BIN1 isoform 1 TurboID proximity proteome versus cytosolic TurboID in mouse N2a neuroblastoma cells

BIN1 is a membrane-remodelling adaptor protein and a leading genetic risk factor for late-onset Alzheimer's disease. Mouse N2a neuroblastoma cells were stably transduced with either human BIN1 isoform 1 fused to the biotin ligase TurboID or a cytosolic TurboID control. The cells were labelled with biotin for 30 minutes, and biotinylated proteins were captured with streptavidin and compared between the two constructs.

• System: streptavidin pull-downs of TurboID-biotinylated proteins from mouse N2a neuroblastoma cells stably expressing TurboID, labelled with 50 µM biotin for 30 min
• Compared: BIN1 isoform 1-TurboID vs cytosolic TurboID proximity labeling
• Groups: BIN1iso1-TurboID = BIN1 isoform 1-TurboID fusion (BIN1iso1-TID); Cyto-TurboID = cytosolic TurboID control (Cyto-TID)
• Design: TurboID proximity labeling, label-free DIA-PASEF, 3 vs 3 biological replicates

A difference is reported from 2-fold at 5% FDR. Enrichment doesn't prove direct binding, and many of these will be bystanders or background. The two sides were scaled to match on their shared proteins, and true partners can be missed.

Of 4197 proteins compared, 223 were enriched.

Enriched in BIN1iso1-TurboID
• Bin1 Myc box-dependent-interacting protein 1: 45x, 3/3 agree
• Mrps31 Small ribosomal subunit protein mS31: 24x, 3/3 agree
• Yeats2 YEATS domain-containing protein 2: 17x, 3/3 agree
• Mtrf1 Peptide chain release factor 1, mitochondrial: 16x, 3/3 agree
• Ptcd3 Small ribosomal subunit protein mS39: 16x, 3/3 agree
• Mrps35 Small ribosomal subunit protein mS35: 14x, 3/3 agree
• Xpnpep3 Xaa-Pro aminopeptidase 3: 14x, 3/3 agree
• Mrps14 Small ribosomal subunit protein uS14m: 13x, 3/3 agree
• Vps54 Vacuolar protein sorting-associated protein 54: 13x, 3/3 agree
• Mrps9 Small ribosomal subunit protein uS9m: 13x, 3/3 agree
• Wdr44 WD repeat-containing protein 44: 11x, 3/3 agree
• Klc4 Kinesin light chain 4: 10x, 2/2 agree
• Rusc1 AP-4 complex accessory subunit RUSC1: 9.9x, 3/3 agree
• Timm44 Mitochondrial import inner membrane translocase subunit TIM44: 9.7x, 3/3 agree
• Kat14 Cysteine-rich protein 2-binding protein: 9.2x, 3/3 agree
• Smarcd3 SWI/SNF-related matrix-associated actin-dependent regulator of chromatin subfamily D member 3: 8.3x, 3/3 agree
• Nisch Nischarin: 8.2x, 3/3 agree
• Lin54 Protein lin-54 homolog: 8x, 3/3 agree
• Synj2 Synaptojanin-2: 7.8x, 3/3 agree
• Hspe1 10 kDa heat shock protein, mitochondrial: 7.7x, 3/3 agree
• Cdk16 Cyclin-dependent kinase 16: 7.2x, 3/3 agree
• Nfrkb Nuclear factor related to kappa-B-binding protein: 6.1x, 3/3 agree
• Ppp3ca Protein phosphatase 3 catalytic subunit alpha: 6x, 3/3 agree
• Sos1 Son of sevenless homolog 1: 5.8x, 3/3 agree
• Dlat Dihydrolipoyllysine-residue acetyltransferase component of pyruvate dehydrogenase complex, mitochondrial: 5.6x, 3/3 agree
• Dbt Lipoamide acyltransferase component of branched-chain alpha-keto acid dehydrogenase complex, mitochondrial: 5.5x, 3/3 agree
• Alas1 5-aminolevulinate synthase, non-specific, mitochondrial: 5.4x, 3/3 agree
• Sash1 SAM and SH3 domain-containing protein 1: 5.4x, 3/3 agree
• Pnpt1 Polyribonucleotide nucleotidyltransferase 1, mitochondrial: 5.4x, 3/3 agree
• Lamp2 Lysosome-associated membrane glycoprotein 2: 5.3x, 2/2 agree
• Pnpla8 Calcium-independent phospholipase A2-gamma: 5.3x, 3/3 agree
• Taf4b Transcription initiation factor TFIID subunit 4B: 5.1x, 3/3 agree
• Lysmd2 LysM and putative peptidoglycan-binding domain-containing protein 2: 5.1x, 3/3 agree
• Pdlim3 PDZ and LIM domain protein 3: 5.1x, 3/3 agree
• Mrps7 Small ribosomal subunit protein uS7m: 5x, 2/2 agree
• Trim24 Transcription intermediary factor 1-alpha: 4.9x, 3/3 agree
• Cbl E3 ubiquitin-protein ligase CBL: 4.8x, 3/3 agree
• Mrps10 Small ribosomal subunit protein uS10m: 4.8x, 3/3 agree
• Dsp Desmoplakin: 4.8x, 3/3 agree
• Zzz3 ZZ-type zinc finger-containing protein 3: 4.7x, 3/3 agree
• Ech1 Delta(3,5)-Delta(2,4)-dienoyl-CoA isomerase, mitochondrial: 4.5x, 3/3 agree
• Dlk1 Protein delta homolog 1: 4.3x, 3/3 agree
• Synj1 Synaptojanin-1: 4.3x, 3/3 agree
• Sh3pxd2b SH3 and PX domain-containing protein 2B: 4.3x, 3/3 agree
• Hsd17b4 Peroxisomal multifunctional enzyme type 2: 4.2x, 3/3 agree
• Filip1l Filamin A-interacting protein 1-like: 4.2x, 3/3 agree
• Sorbs2 Sorbin and SH3 domain-containing protein 2: 4.1x, 3/3 agree
• Cntln Centlein: 4.1x, 3/3 agree
• Anxa4 Annexin A4: 4.1x, 2/2 agree
• Epc1 Enhancer of polycomb homolog 1: 4x, 2/2 agree
• Pfdn6 Prefoldin subunit 6: 4x, 3/3 agree
• Fgd6 FYVE, RhoGEF and PH domain-containing protein 6: 4x, 3/3 agree
• Gemin2 Gem-associated protein 2: 3.9x, 2/2 agree
• Letm1 Mitochondrial proton/calcium exchanger protein: 3.9x, 3/3 agree
• Sos2 Son of sevenless homolog 2: 3.8x, 3/3 agree
• Dlst Dihydrolipoyllysine-residue succinyltransferase component of 2-oxoglutarate dehydrogenase complex, mitochondrial: 3.8x, 3/3 agree
• Mga MAX gene-associated protein: 3.8x, 3/3 agree
• Pkn1 Serine/threonine-protein kinase N1: 3.8x, 3/3 agree
• Arhgap17 Rho GTPase-activating protein 17: 3.7x, 3/3 agree
• Obsl1 Obscurin-like protein 1: 3.7x, 3/3 agree
• Ccdc92 Coiled-coil domain-containing protein 92: 3.6x, 3/3 agree
• Snx18 Sorting nexin-18: 3.6x, 3/3 agree
• Pkp3 Plakophilin-3: 3.6x, 2/2 agree
• Sall3 Sal-like protein 3: 3.5x, 3/3 agree
• Micall2 MICAL-like protein 2: 3.5x, 3/3 agree
• Arap1 Arf-GAP with Rho-GAP domain, ANK repeat and PH domain-containing protein 1: 3.5x, 3/3 agree
• Irs1 Insulin receptor substrate 1: 3.5x, 3/3 agree
• Vps39 Vam6/Vps39-like protein: 3.4x, 3/3 agree
• Micall1 MICAL-like protein 1: 3.4x, 3/3 agree
• Abcb7 Iron-sulfur clusters transporter ABCB7, mitochondrial: 3.4x, 3/3 agree
• Dlg5 Disks large homolog 5: 3.4x, 3/3 agree
• Lypla1 Acyl-protein thioesterase 1: 3.4x, 2/2 agree
• Tmem176b Transmembrane protein 176B: 3.3x, 3/3 agree
• Capg Macrophage-capping protein: 3.3x, 3/3 agree
• Asap2 Arf-GAP with SH3 domain, ANK repeat and PH domain-containing protein 2: 3.3x, 3/3 agree
• Vars2 Valine--tRNA ligase, mitochondrial: 3.3x, 2/2 agree
• Lamp1 Lysosome-associated membrane glycoprotein 1: 3.2x, 2/2 agree
• Ube2j1 Ubiquitin-conjugating enzyme E2 J1: 3.2x, 3/3 agree
• Rtkn2 Rhotekin-2: 3.2x, 3/3 agree
• Arhgap10 Rho GTPase-activating protein 10: 3.1x, 3/3 agree
• Ncoa6 Nuclear receptor coactivator 6: 3.1x, 3/3 agree
• Cdc27 Cell division cycle protein 27 homolog: 3.1x, 3/3 agree
• Med15 Mediator of RNA polymerase II transcription subunit 15: 3.1x, 3/3 agree
• Gm5478 Predicted pseudogene 5478: 3x, 3/3 agree
• Acaca Acetyl-CoA carboxylase 1: 3x, 3/3 agree
• Hcfc1 Host cell factor 1: 3x, 3/3 agree
• Ryk Tyrosine-protein kinase RYK: 3x, 2/2 agree
• Anxa2 Annexin A2: 3x, 3/3 agree
• Fgfr1 Fibroblast growth factor receptor 1: 3x, 3/3 agree
• Kansl3 KAT8 regulatory NSL complex subunit 3: 2.9x, 3/3 agree
• Hars1 Histidine--tRNA ligase, cytoplasmic: 2.9x, 3/3 agree
• Gls2 Glutaminase liver isoform, mitochondrial: 2.9x, 3/3 agree
• Hspa1b/Hspa1a Heat shock 70 kDa protein 1B: 2.9x, 3/3 agree
• Myof Myoferlin: 2.9x, 3/3 agree
• Gtse1 G2 and S phase-expressed protein 1: 2.9x, 3/3 agree
• H1-0 Histone H1.0: 2.9x, 3/3 agree
• Ccdc88b Coiled-coil domain-containing protein 88B: 2.8x, 3/3 agree
• Kat2a Histone acetyltransferase KAT2A: 2.8x, 3/3 agree
• Ehbp1l1 EH domain-binding protein 1-like protein 1: 2.8x, 3/3 agree
• Lgals9 Galectin-9: 2.8x, 3/3 agree
• Capn6 Calpain-6: 2.8x, 3/3 agree
• Ndufaf2 NADH dehydrogenase [ubiquinone] 1 alpha subcomplex assembly factor 2: 2.8x, 3/3 agree
• Tirap Toll/interleukin-1 receptor domain-containing adapter protein: 2.8x, 3/3 agree
• Ctsd Cathepsin D: 2.8x, 3/3 agree
• Ofd1 Centriole and centriolar satellite protein OFD1: 2.8x, 3/3 agree
• Ank3 Ankyrin-3: 2.7x, 3/3 agree
• Trim33 E3 ubiquitin-protein ligase TRIM33: 2.7x, 3/3 agree
• Sall2 Sal-like protein 2: 2.7x, 3/3 agree
• Kifc3 Kinesin-like protein KIFC3: 2.7x, 2/2 agree
• Mvp Major vault protein: 2.7x, 3/3 agree
• Ndfip1 NEDD4 family-interacting protein 1: 2.7x, 3/3 agree
• Alyref THO complex subunit 4: 2.7x, 2/2 agree
• Ddr1 Epithelial discoidin domain-containing receptor 1: 2.7x, 3/3 agree
• Asap1 Arf-GAP with SH3 domain, ANK repeat and PH domain-containing protein 1: 2.7x, 3/3 agree
• Iars2 Isoleucine--tRNA ligase, mitochondrial: 2.7x, 3/3 agree
• Bap1 Ubiquitin carboxyl-terminal hydrolase BAP1: 2.7x, 3/3 agree
• Itm2a Integral membrane protein 2A: 2.7x, 2/2 agree
• Pc Pyruvate carboxylase, mitochondrial: 2.7x, 3/3 agree
• Sap130 Histone deacetylase complex subunit SAP130: 2.6x, 2/2 agree
• Tmem59 Transmembrane protein 59: 2.6x, 3/3 agree
• Dip2c Dip2c protein: 2.6x, 3/3 agree
• Syt11 Synaptotagmin-11: 2.6x, 3/3 agree
• Anxa1 Annexin A1: 2.6x, 3/3 agree
• Scarf2 Scavenger receptor class F member 2: 2.6x, 3/3 agree
• Phf21a PHD finger protein 21A: 2.6x, 3/3 agree
• Mmtag2 Multiple myeloma tumor-associated protein 2 homolog: 2.5x, 3/3 agree
• Cstf2 Cleavage stimulation factor subunit 2: 2.5x, 3/3 agree
• Nelfe Negative elongation factor E: 2.5x, 2/2 agree
• Fau Ubiquitin-like FUBI-ribosomal protein eS30 fusion protein: 2.5x, 3/3 agree
• Emsy BRCA2-interacting transcriptional repressor EMSY: 2.5x, 3/3 agree
• Mdh2 Malate dehydrogenase, mitochondrial: 2.5x, 3/3 agree
• Dido1 Death-inducer obliterator 1: 2.5x, 3/3 agree
• Cep290 Centrosomal protein of 290 kDa: 2.5x, 3/3 agree
• Bmpr2 Bone morphogenetic protein receptor type-2: 2.5x, 3/3 agree
• Oat Ornithine aminotransferase, mitochondrial: 2.5x, 3/3 agree
• Dpcd Protein DPCD: 2.5x, 2/2 agree
• Fam50a Protein FAM50A: 2.5x, 2/2 agree
• Isyna1 Inositol-3-phosphate synthase 1: 2.4x, 3/3 agree
• Dock4 Dedicator of cytokinesis protein 4: 2.4x, 3/3 agree
• Fcho2 F-BAR domain only protein 2: 2.4x, 3/3 agree
• Hars2 Histidine--tRNA ligase, mitochondrial: 2.4x, 3/3 agree
• Wdhd1 WD repeat and HMG-box DNA-binding protein 1: 2.4x, 3/3 agree
• Mtmr7 Phosphatidylinositol-3-phosphate phosphatase MTMR7: 2.4x, 2/2 agree
• Myadm Myeloid-associated differentiation marker: 2.4x, 3/3 agree
• Map6 Microtubule-associated protein 6: 2.4x, 3/3 agree
• Ndfip2 NEDD4 family-interacting protein 2: 2.4x, 3/3 agree
• Npat Protein NPAT: 2.4x, 2/2 agree
• Ogdh 2-oxoglutarate dehydrogenase complex component E1: 2.3x, 3/3 agree
• Kmt5a N-lysine methyltransferase KMT5A: 2.3x, 2/2 agree
• Vwa5a von Willebrand factor A domain-containing protein 5A: 2.3x, 3/3 agree
• Raph1 Ras association (RalGDS/AF-6) and pleckstrin homology domains 1: 2.3x, 3/3 agree
• Prkca Protein kinase C alpha type: 2.3x, 3/3 agree
• Fscn1 Fascin: 2.3x, 3/3 agree
• Clip3 CAP-Gly domain-containing linker protein 3: 2.3x, 3/3 agree
• Cabin1 Calcineurin-binding protein 1: 2.3x, 2/2 agree
• Rexo2 Oligoribonuclease, mitochondrial: 2.3x, 3/3 agree
• Taok3 Serine/threonine-protein kinase TAO3: 2.3x, 3/3 agree
• Cs Citrate synthase, mitochondrial: 2.3x, 3/3 agree
• Acot9 Acyl-coenzyme A thioesterase 9, mitochondrial: 2.3x, 3/3 agree
• Nckap5l Nck-associated protein 5-like: 2.3x, 3/3 agree
• Plrg1 Pleiotropic regulator 1: 2.2x, 3/3 agree
• Tanc2 Protein TANC2: 2.2x, 3/3 agree
• Noa1 Nitric oxide-associated protein 1: 2.2x, 2/2 agree
• Dzip3 E3 ubiquitin-protein ligase DZIP3: 2.2x, 3/3 agree
• Mrpl41 Large ribosomal subunit protein mL41: 2.2x, 3/3 agree
• Bdp1 Transcription factor TFIIIB component B'' homolog: 2.2x, 3/3 agree
• Ddx42 ATP-dependent RNA helicase DDX42: 2.2x, 3/3 agree
• Sdha Succinate dehydrogenase [ubiquinone] flavoprotein subunit, mitochondrial: 2.2x, 3/3 agree
• Pnkd Probable thioesterase PNKD: 2.2x, 3/3 agree
• Ncor1 Nuclear receptor corepressor 1: 2.2x, 3/3 agree
• Dock10 Dedicator of cytokinesis protein 10: 2.2x, 2/2 agree
• Anxa5 Annexin A5: 2.2x, 3/3 agree
• Spata31f1b/Spata31f1c/Spata31f1d Spermatogenesis-associated protein 31F1B: 2.2x, 3/3 agree
• Ptpra Receptor-type tyrosine-protein phosphatase alpha: 2.2x, 3/3 agree
• Haus6 HAUS augmin-like complex, subunit 6: 2.2x, 3/3 agree
• Acat1 Acetyl-CoA acetyltransferase, mitochondrial: 2.2x, 3/3 agree
• Gyg1 Glycogenin-1: 2.2x, 3/3 agree
• Pmpca Mitochondrial-processing peptidase subunit alpha: 2.2x, 2/2 agree
• Znf532 Zinc finger protein 532: 2.2x, 3/3 agree
• Spred1 Sprouty-related, EVH1 domain-containing protein 1: 2.2x, 3/3 agree
• Pitrm1 Presequence protease, mitochondrial: 2.2x, 3/3 agree
• Ulk1 Serine/threonine-protein kinase ULK1: 2.1x, 2/2 agree
• Abcb1b ATP-dependent translocase ABCB1: 2.1x, 3/3 agree
• Lap3 Cytosol aminopeptidase: 2.1x, 3/3 agree
• Capns1 Calpain small subunit 1: 2.1x, 3/3 agree
• Pmpcb Mitochondrial-processing peptidase subunit beta: 2.1x, 3/3 agree
• Sh3gl1 Endophilin-A2: 2.1x, 3/3 agree
• Ttk Dual specificity protein kinase TTK: 2.1x, 3/3 agree
• Rpgrip1l Protein fantom: 2.1x, 3/3 agree
• Unc5b Netrin receptor UNC5B: 2.1x, 3/3 agree
• Ogdhl Oxoglutarate dehydrogenase (succinyl-transferring): 2.1x, 2/2 agree
• Irag1 Inositol 1,4,5-triphosphate receptor associated 1: 2.1x, 3/3 agree
• Med1 Mediator of RNA polymerase II transcription subunit 1: 2.1x, 3/3 agree
• Ska3 SKA complex subunit 3: 2.1x, 3/3 agree
• Skt Sickle tail protein: 2.1x, 3/3 agree
• Glud1 Glutamate dehydrogenase 1, mitochondrial: 2.1x, 3/3 agree
• Exoc6 Exocyst complex component 6: 2.1x, 3/3 agree
• Epc2 Enhancer of polycomb homolog 2: 2.1x, 2/2 agree
• Ptk7 Inactive tyrosine-protein kinase 7: 2.1x, 3/3 agree
• Ccdc102a Coiled-coil domain-containing protein 102A: 2.1x, 3/3 agree
• Armt1 Damage-control phosphatase ARMT1: 2.1x, 3/3 agree
• Sirt1 NAD-dependent protein deacetylase sirtuin-1: 2.1x, 2/2 agree
• Mcl1 Induced myeloid leukemia cell differentiation protein Mcl-1 homolog: 2.1x, 3/3 agree
• Kmt2c Histone-lysine N-methyltransferase 2C: 2.1x, 3/3 agree
• Map4k5 Mitogen-activated protein kinase kinase kinase kinase 5: 2.1x, 3/3 agree
• Qser1 Glutamine and serine-rich protein 1: 2.1x, 3/3 agree
• Ranbp1 Ran-specific GTPase-activating protein: 2.1x, 3/3 agree
• Cdk7 Cyclin-dependent kinase 7: 2.1x, 3/3 agree
• Shmt2 Serine hydroxymethyltransferase, mitochondrial: 2.1x, 3/3 agree
• Ocrl Inositol polyphosphate 5-phosphatase OCRL: 2.1x, 2/2 agree
• Tnip1 TNFAIP3-interacting protein 1: 2.1x, 3/3 agree
• Mrpl22 Large ribosomal subunit protein uL22m: 2.1x, 2/2 agree
• Garnl3 GTPase-activating Rap/Ran-GAP domain-like protein 3: 2x, 3/3 agree
• Ivd Isovaleryl-CoA dehydrogenase, mitochondrial: 2x, 3/3 agree
• Atpaf1 ATP synthase mitochondrial F1 complex assembly factor 1: 2x, 2/2 agree
• Dvl2 Segment polarity protein dishevelled homolog DVL-2: 2x, 3/3 agree
• Got1 Aspartate aminotransferase, cytoplasmic: 2x, 3/3 agree
• Tars2 Threonine--tRNA ligase, mitochondrial: 2x, 3/3 agree
• Apbb1ip Amyloid beta A4 precursor protein-binding family B member 1-interacting protein: 2x, 3/3 agree
• Sh3rf1 E3 ubiquitin-protein ligase SH3RF1: 2x, 2/2 agree
• Il1rap Interleukin-1 receptor accessory protein: 2x, 3/3 agree
• Cald1 Caldesmon 1: 2x, 3/3 agree
• Pkn2 Serine/threonine-protein kinase N2: 2x, 3/3 agree

Bin1 is by far the most enriched protein. This reflects the bait and BIN1 dimerization, and part of the signal may come from the human BIN1 in the fusion. Beyond Bin1, the enriched proteins include mitochondrial ribosome and translation factors (Mrps31, Ptcd3, Mrps35, Mtrf1); histone acetyltransferase complex components (Yeats2, Kat14); and endocytic or trafficking proteins such as synaptojanin-2, Wdr44 and Rusc1.